## Candida albicans PIM1 Lon protease homolog, mitochondrial

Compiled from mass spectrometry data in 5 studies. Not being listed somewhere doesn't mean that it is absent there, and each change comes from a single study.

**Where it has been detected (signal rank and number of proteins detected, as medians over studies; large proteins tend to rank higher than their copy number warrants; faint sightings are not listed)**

• cultured cells  rank 1000 of 3600 (3 studies, 990 to 1500)
• bone marrow-derived macrophages (Mus musculus with Candida albicans)  rank 3700 of 9300 (1 study)

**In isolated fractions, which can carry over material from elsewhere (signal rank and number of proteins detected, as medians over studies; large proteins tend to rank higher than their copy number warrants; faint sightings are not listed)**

• cultured cells, mitochondria  rank 100 of 2000 (1 study)

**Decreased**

• Lee medium vs YNB minimal medium, in Candida albicans SC5314 cells: 2.1x (n=4)
• Spider medium vs YNB minimal medium, in Candida albicans SC5314 cells: 1.7x (n=4)